**Triticum aestivum STI1 domain-containing protein (LOC123189923)**

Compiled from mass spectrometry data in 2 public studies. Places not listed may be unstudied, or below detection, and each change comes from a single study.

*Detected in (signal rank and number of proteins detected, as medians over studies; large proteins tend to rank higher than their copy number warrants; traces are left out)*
  sourdough bread (microbial community with Triticum aestivum) [rank 570 of 1800 (1 study)]
  sourdough (microbial community with Triticum aestivum) [rank 790 of 2500 (1 study)]
  yeast bread (Triticum aestivum with Saccharomyces cerevisiae) [rank 610 of 1400 (1 study)]
  wheat flour [rank 810 of 1900 (1 study)]
  root [rank 1500 of 6100 (1 study)]